CTDSPL2 (CTD small phosphatase-like protein 2) in Homo sapiens [Q05D32] (entries 1 to 248 of 496)

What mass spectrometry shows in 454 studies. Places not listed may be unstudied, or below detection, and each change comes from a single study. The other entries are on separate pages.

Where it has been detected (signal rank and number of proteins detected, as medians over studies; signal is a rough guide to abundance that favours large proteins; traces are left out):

* MelJuSo cells	#280 of 6700 (1 study)
* PEO1 cells	#570 of 6300 (1 study)
* OV231 cells	#950 of 7200 (1 study)
* Flp-In T-REx 293 cells	#1000 of 8300 (1 study)
* EBC-1 cells	#1100 of 7100 (1 study)
* SEM cells	#1300 of 8100 (1 study)
* telencephalic organoids	#1200 of 5900 (1 study)
* soleus muscle	#1200 of 5800 (1 study)
* NALM-6 cells	#1500 of 8100 (1 study)
* CHP-212 cells	#760 of 1900 (1 study)
* KM12 cells	#1400 of 6700 (1 study)
* double-positive cells	#1400 of 5800 (1 study)
* neurons	#1400 of 5800 (1 study)
* Mast97 cells	#1800 of 8700 (1 study)
* melanoma	#1700 of 7300 (1 study)
* MAST109 cells	#1900 of 8700 (1 study)
* OV81.2 cells	#2000 of 7200 (1 study)
* T2 cells	#1600 of 4700 (1 study)
* hESC-derived organoids	#2000 of 7200 (1 study)
* MEL202 R625G-DEG cells	#2100 of 7900 (1 study)
* MOLT-4 cells	#1800 of 5600 (2 studies, 1600 to 2000)
* cervical squamous cell carcinoma cells	#1900 of 6300 (1 study)
* CD4+ T cells	#2200 of 7700 (2 studies, 1300 to 3100)
* KCNR cells	#2300 of 8700 (1 study)
* 22Rv1 cells	#2100 of 6000 (5 studies, 1700 to 4400)
* HaCaT cells (Homo sapiens with Human alphaherpesvirus 1)	#2200 of 6600 (1 study)
* cancer cell lines	#2300 of 7300 (1 study)
* ERα-CALUX cells	#1900 of 4700 (1 study)
* MDA-MB-231-LM2 cells	#2100 of 5600 (1 study)
* SK-BR-3 cells	#2100 of 5700 (2 studies, 1900 to 2300)
* LP-1 cells	#2500 of 8100 (1 study)
* JeKo-1 cells	#2100 of 5500 (1 study)
* LPS141 cells	#2300 of 6600 (1 study)
* embryoid bodies	#2400 of 7200 (1 study)
* OVCAR-3 cells	#2600 of 8700 (2 studies, 1100 to 4200)
* THP-1 cells	#2200 of 6100 (10 studies, middle half 2000 to 2400)
* U2OS cells	#2500 of 7400 (9 studies, middle half 1700 to 3400)
* cerebral organoids	#2500 of 7500 (3 studies, 1700 to 3800)
* T-ALL cells	#2500 of 7500 (1 study)
* A2780 cells	#2500 of 7600 (2 studies, 1700 to 3400)
* RS4;11 cells	#2200 of 5800 (1 study)
* neural progenitor cells	#2500 of 7300 (3 studies, 880 to 2900)
* B cells	#2000 of 4900 (2 studies, 1600 to 2400)
* LM2 cells	#2500 of 7400 (1 study)
* NBL-S cells	#1800 of 3900 (1 study)
* iPSC-derived neuronal cells	#2600 of 7600 (1 study)
* OPM-2 cells	#2700 of 8100 (1 study)
* SUP-T1 cells	#1700 of 3100 (1 study)
* P12-ICHIKAWA cells	#1800 of 3300 (1 study)
* placenta barrier model	#2500 of 7000 (1 study)
* ABC-1 cells	#1800 of 3300 (1 study)
* prostate cancer cells	#2800 of 8400 (2 studies, 2400 to 3200)
* RH36 cells	#2000 of 4300 (1 study)
* KBM-7 cells	#2700 of 7500 (1 study)
* MEG-01 cells	#2600 of 7300 (2 studies, 1200 to 4000)
* CCRF-CEM cells	#1900 of 3600 (1 study)
* kidney organoids	#2000 of 4200 (1 study)
* 1321N1 cells	#3300 of 11000 (1 study)
* pancreatic cancer cells	#2500 of 6300 (3 studies, 2100 to 4200)
* fibroblasts (Homo sapiens with Murine respirovirus)	#2700 of 7300 (1 study)
* NCI-H660 cells	#3100 of 9500 (1 study)
* embryonic stem cells	#2700 of 7100 (6 studies, 1800 to 4200)
* MM6 cells	#2400 of 5900 (1 study)
* HBLAK cells	#1600 of 2400 (1 study)
* iPSC-derived cardiomyocytes	#3000 of 8500 (2 studies, 2200 to 3700)
* CD4+CCR6+ T cells	#2300 of 5000 (1 study)
* THP-1 cells (Homo sapiens with Semliki Forest virus)	#2300 of 4900 (1 study)
* ML-2 cells	#2500 of 5800 (1 study)
* KG-1a cells	#2500 of 6000 (1 study)
* DLD-1 cells	#3100 of 8900 (3 studies, 3000 to 4400)
* PLB-985 cells	#2500 of 5900 (1 study)
* Ramos cells	#2700 of 6600 (1 study)
* SK-N-BE(2) cells	#2500 of 5600 (1 study)
* PC-3 cells	#2900 of 7500 (5 studies, 1600 to 3100)
* HPB-ALL cells	#1900 of 3200 (1 study)
* SUM159PT cells	#2600 of 6000 (4 studies, 1800 to 3100)
* HAP1 cells	#2800 of 7100 (11 studies, middle half 2600 to 3300)
* Ewing sarcoma xenograft tumors (Homo sapiens with Mus musculus)	#2500 of 5600 (1 study)
* patient-derived glioblastoma cells	#2100 of 4100 (1 study)
* BeWo b30 cells	#2000 of 3400 (1 study)
* iPSC-derived cardiac cells	#2800 of 6800 (1 study)
* neural stem cells	#3100 of 8400 (2 studies, 2500 to 3700)
* N/TERT-1 keratinocytes	#2800 of 6900 (1 study)
* Merkel cell carcinoma xenograft tumor (Homo sapiens with Mus musculus)	#3500 of 11000 (1 study)
* BE(2)-C cells	#2900 of 7400 (1 study)
* 293T cells (Homo sapiens with Severe acute respiratory syndrome coronavirus 2)	#3000 of 7600 (1 study)
* SW620 cells	#2900 of 7200 (2 studies, 1200 to 4600)
* 293T cells	#3000 of 7600 (1 study)
* ventricular zone	#1800 of 2600 (1 study)
* Hs 578T cells	#2600 of 5800 (1 study)
* HT-29 cells	#3200 of 8300 (4 studies, 2400 to 3800)
* BT-20 cells	#3100 of 8100 (1 study)
* HT-1080 cells	#3200 of 8500 (2 studies, 2200 to 4200)
* TEX cells	#2900 of 6800 (1 study)
* LGG275 astrocytoma cells	#2600 of 5300 (1 study)
* NB4 cells	#2700 of 6000 (1 study)
* SH-SY5Y cells	#3100 of 7500 (11 studies, middle half 2800 to 4000)
* HSMM-C3 cells	#2300 of 4100 (1 study)
* HD-MB03 cells	#2300 of 4300 (2 studies, 2000 to 2700)
* Mono-Mac-6 cells	#2700 of 6000 (1 study)
* SNU-C5 cells (Homo sapiens with Escherichia coli)	#3400 of 9100 (1 study)
* KG-1 cells	#2800 of 6000 (1 study)
* Jurkat cells	#2900 of 6500 (11 studies, middle half 2200 to 3200)
* PL-21 cells	#2700 of 5700 (1 study)
* T cells	#2400 of 4600 (2 studies, 2000 to 2800)
* HaCaT cells	#3300 of 8400 (3 studies, 2300 to 4600)
* ovarian clear cell carcinoma cells	#2800 of 6100 (1 study)
* OCI-AML5 cells	#2800 of 5900 (1 study)
* iPSC-derived neurons	#3300 of 8100 (3 studies, 2800 to 5600)
* SK-N-BE(2) cells (Homo sapiens with Human alphaherpesvirus 3)	#2700 of 5600 (1 study)
* MOLT-16 cells	#2100 of 3400 (1 study)
* Huh7 cells (Homo sapiens with Severe acute respiratory syndrome coronavirus 2)	#3200 of 7600 (1 study)
* SK-MEL-147 cells	#3300 of 8000 (1 study)
* fibroblasts	#3100 of 7300 (3 studies, 2700 to 4000)
* iPSC-derived neural cells	#3400 of 8300 (1 study)
* AML cells	#2700 of 5400 (2 studies, 2100 to 3300)
* HSB-2 cells	#2100 of 3300 (1 study)
* BT-474 cells	#3300 of 7700 (2 studies, 2300 to 4200)
* A673 cells	#2900 of 5900 (2 studies, 2600 to 3100)
* MOLM-13 cells	#3300 of 7600 (2 studies, 2600 to 3900)
* TIG-3 cells	#3100 of 6700 (1 study)
* DAOY cells	#3100 of 7000 (1 study)
* U937 cells	#2900 of 5800 (5 studies, 1500 to 3000)
* HEK293T cells	#2900 of 5800 (24 studies, middle half 2400 to 3300)
* UT-7 cells	#2900 of 5900 (1 study)
* T-REx-293 cells	#3200 of 7100 (2 studies, 3000 to 3400)
* PEER cells	#2200 of 3400 (1 study)
* vertebra	#2900 of 5700 (1 study)
* A375 cells	#3000 of 6200 (9 studies, middle half 2700 to 3300)
* fibroblasts (Homo sapiens with Human betaherpesvirus 5)	#3100 of 6900 (1 study)
* mobilized peripheral blood CD34+ cells	#3500 of 8300 (1 study)
* SNU-C5 cells	#3400 of 8000 (1 study)
* CD8+ CAR-T cells	#3100 of 6400 (1 study)
* peripheral blood mononuclear cells	#3100 of 6300 (3 studies, 2000 to 3500)
* CD34+ hematopoietic stem/progenitor cells	#3200 of 7000 (1 study)
* MV4-11 cells	#3200 of 6700 (5 studies, 1600 to 4300)
* glioblastoma cells	#3300 of 7200 (1 study)
* SET-2 cells	#3000 of 5900 (1 study)
* Panc 10.05 cells	#2900 of 5500 (1 study)
* NB1 cells	#3600 of 8300 (2 studies, 2800 to 4300)
* A431 cells	#3500 of 8000 (2 studies, 3400 to 3600)
* neuroblastoma cells	#2400 of 3800 (1 study)
* LOUCY cells	#2400 of 3600 (1 study)
* KYSE-270 cells	#3600 of 8300 (1 study)
* MD55A3 cells	#3500 of 7700 (1 study)
* cultured breast cell line	#3300 of 6900 (1 study)
* H441 cells	#3500 of 7700 (2 studies, 3000 to 4000)
* ALL-SIL cells	#2300 of 3300 (1 study)
* T24 cells	#3500 of 7700 (2 studies, 2700 to 4300)
* OCI-AML2 cells	#2900 of 5200 (2 studies, 2800 to 2900)
* RD cells	#3500 of 7700 (2 studies, 2500 to 4500)
* iPSC-derived podocytes	#2300 of 3400 (1 study)
* ME-1 cells	#3100 of 5800 (1 study)
* HEL cells	#3000 of 5500 (1 study)
* SKM-1 cells	#3100 of 6000 (1 study)
* proximal tubular epithelial cells	#3200 of 6400 (1 study)
* HEL92.1.7 cells	#3100 of 5800 (1 study)
* H460 cells	#3300 of 6500 (1 study)
* HepG2 cells	#3700 of 8200 (9 studies, middle half 2900 to 4600)
* giant cell tumor of bone cells	#3400 of 7000 (1 study)
* MDA-MB-231 cells	#3400 of 7000 (9 studies, middle half 3100 to 4400)
* gastric cancer cell lines	#3600 of 7500 (1 study)
* lentoid bodies	#3900 of 8700 (1 study)
* MM.1S cells	#3300 of 6400 (6 studies, 2900 to 4700)
* memory T cells	#3100 of 5500 (1 study)
* JJN-3 cells	#3800 of 8400 (1 study)
* SU.86.86 cells	#3700 of 7900 (1 study)
* IMR-90 cells	#3600 of 7500 (1 study)
* OCI-AML3 cells	#2700 of 4300 (3 studies, 2400 to 3000)
* K562 cells	#3500 of 7000 (15 studies, middle half 2900 to 4000)
* induced pluripotent stem cells	#3700 of 7800 (12 studies, middle half 2700 to 3900)
* TT cells	#3800 of 8100 (1 study)
* Huh7 cells	#3700 of 7500 (8 studies, middle half 3300 to 4000)
* EOL-1 cells	#3300 of 5900 (1 study)
* osteosarcoma cells	#3600 of 7100 (1 study)
* PNT1A cells	#3100 of 5300 (1 study)
* subcutaneous adipose tissue	#2700 of 3900 (1 study)
* RKO cells	#3600 of 7100 (4 studies, 2700 to 4100)
* medulloblastoma tumor	#3900 of 8300 (1 study)
* HCT116 cells	#3600 of 6700 (15 studies, middle half 3100 to 3700)
* T47D cells	#3300 of 5900 (3 studies, 2200 to 4000)
* SD-1 cells	#3300 of 5700 (1 study)
* HEK293 cells	#3700 of 7100 (26 studies, middle half 2900 to 4200)
* leukemic stem/progenitor cells	#3800 of 7800 (1 study)
* intermediate monocytes	#2800 of 4100 (1 study)
* skin tumor	#3500 of 6500 (1 study)
* SW1990 cells	#3700 of 7000 (1 study)
* vertebra bone marrow	#3200 of 5400 (1 study)
* LNCaP cells	#3900 of 7700 (2 studies, 3300 to 4400)
* EA.hy926 cells	#3900 of 7900 (2 studies, 3600 to 4200)
* naive T cells	#3200 of 5400 (1 study)
* Huh7 cells (Homo sapiens with MERS coronavirus)	#3700 of 6900 (1 study)
* Hep3B2.1-7 cells	#3600 of 6600 (1 study)
* peripheral blood leukemia cells	#3300 of 5600 (3 studies, 3200 to 3600)
* U-87 MG cells	#4000 of 7900 (2 studies, 3400 to 4500)
* Kasumi-1 cells	#3200 of 5200 (2 studies, 2500 to 4000)
* acute myeloid leukemia cells	#2900 of 4300 (1 study)
* CD4+ CAR-T cells	#3200 of 5100 (1 study)
* MCF7 cells	#3900 of 7500 (10 studies, middle half 3500 to 4400)
* cultured cancer cells	#4100 of 8300 (1 study)
* HL-60 cells	#3400 of 5700 (3 studies, 1400 to 3600)
* THP-1 macrophages	#3400 of 5500 (4 studies, 2500 to 4200)
* LS180 cells	#4700 of 11000 (1 study)
* Caco-2 cells (Homo sapiens with Severe acute respiratory syndrome coronavirus 2)	#3500 of 5900 (2 studies, 2800 to 4200)
* U1 cells (Homo sapiens with Human immunodeficiency virus 1)	#3700 of 6400 (1 study)
* 1BR3-hTERT cells	#3900 of 7400 (1 study)
* LS174T cells	#3500 of 6000 (1 study)
* Caco-2 cells	#3500 of 5900 (2 studies, 2800 to 4300)
* mammary xenograft tumor (Homo sapiens with Mus musculus)	#4100 of 8100 (1 study)
* PSN1 cells	#4300 of 8900 (1 study)
* colon cancer cells	#3600 of 6100 (1 study)
* SIG-M5 cells	#3500 of 5800 (1 study)
* medulloblastoma	#4100 of 7700 (2 studies, 3900 to 4300)
* peripheral blood AML blasts	#3500 of 5500 (1 study)
* 143B cells	#3100 of 4500 (1 study)
* trophectoderm-like cells	#4300 of 8600 (1 study)
* breast tumor	#3300 of 4900 (1 study)
* iPSC-derived midbrain progenitor cells	#3800 of 6700 (1 study)
* BLM cells	#4100 of 7700 (1 study)
* Burkitt lymphoma tumor	#3300 of 4900 (1 study)
* PANC-1 cells	#4200 of 7800 (3 studies, 3500 to 4400)
* SKOV3-IP1 cells	#3800 of 6300 (1 study)
* VCaP cells	#4000 of 7100 (1 study)
* D283 Med cells	#4700 of 9600 (1 study)
* GAMG cells	#4100 of 7400 (1 study)
* A549-ACE2 cells	#3800 of 6300 (1 study)
* MIA PaCa-2 cells	#4000 of 7000 (3 studies, 3400 to 4400)
* A-498 cells	#4100 of 7400 (1 study)
* MCF10A cells	#4100 of 7200 (3 studies, 2500 to 5000)
* NCI-H929 cells	#4500 of 8500 (1 study)
* BT-549 cells	#4100 of 7200 (2 studies, 4000 to 4200)
* Ewing sarcoma cells	#4200 of 7300 (1 study)
* induced neurons	#4300 of 7800 (2 studies, 3600 to 5100)
* iPSC-derived microglia	#4000 of 6700 (2 studies, 3600 to 4400)
* A549 cells	#4200 of 7400 (9 studies, middle half 3900 to 4600)
* Flp-In 293 cells	#4300 of 7700 (1 study)
* synovial membrane	#4100 of 7000 (1 study)
* urothelial cells (Homo sapiens with BK polyomavirus)	#4300 of 7500 (1 study)
* HUVEC	#4700 of 8900 (2 studies, 4500 to 4800)
* renal proximal tubular epithelial cells (Homo sapiens with BK polyomavirus)	#4300 of 7500 (1 study)
* urothelial cells	#4300 of 7500 (1 study)
* lymphoma cell lines	#4800 of 9100 (1 study)
* NCI-H1975 cells	#4400 of 7900 (1 study)
* HMC3 cells	#4500 of 8100 (2 studies, 4400 to 4600)
* MDA-MB-468 cells	#4100 of 6700 (3 studies, 2000 to 4900)
* A549 cells (Homo sapiens with Simian adenovirus Y25 with Severe acute respiratory syndrome coronavirus 2)	#4000 of 6400 (1 study)
* THP-1 macrophages (Homo sapiens with Vaccinia virus)	#4300 of 7200 (1 study)
* A375R cells	#3800 of 5600 (1 study)